## Sus scrofa Glutathione S-transferase (GSTM3)

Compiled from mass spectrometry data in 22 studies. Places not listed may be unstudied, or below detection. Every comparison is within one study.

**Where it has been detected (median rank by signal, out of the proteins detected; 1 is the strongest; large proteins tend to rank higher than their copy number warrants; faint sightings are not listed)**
  sperm; #17 of 1700 (1 study)
  sperm; #100 of 1500 (2 studies, 7 to 200)
  oocytes; #130 of 1700 (1 study)
  liver; #290 of 5600 (1 study)
  endometrium; #320 of 5100 (1 study)
  stomach pylorus; #300 of 3000 (1 study)
  lung; #670 of 4600 (1 study)
  pancreas; #860 of 6500 (2 studies, 180 to 1500)
  duodenum; #660 of 3500 (1 study)
  ileum; #830 of 3300 (1 study)
  pancreatic ductal organoids; #1600 of 8300 (1 study)
  artery; #800 of 2100 (1 study)
  proximal colon; #1100 of 3500 (1 study)
  stomach fundus; #970 of 2400 (1 study)
  granulosa cells; #1300 of 3100 (1 study)
  cerebral cortex; #1600 of 4600 (1 study)
  vocal fold; #1000 of 1600 (1 study)
  left ventricle; #2200 of 5000 (1 study)
  right atrium; #2300 of 5200 (1 study)
  left atrium; #2300 of 5200 (1 study)
  peripheral blood mononuclear cells; #2000 of 2800 (1 study)
  right ventricle; #2800 of 5000 (1 study)
  caudate nucleus; #3200 of 5100 (1 study)
  lung; #3700 of 6100 (1 study)
  anterior pituitary cells; #4400 of 6400 (1 study)

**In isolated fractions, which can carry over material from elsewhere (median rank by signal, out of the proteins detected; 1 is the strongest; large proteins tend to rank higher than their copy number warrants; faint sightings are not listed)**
  seminal plasma, extracellular vesicles; #270 of 1700 (3 studies, 180 to 350)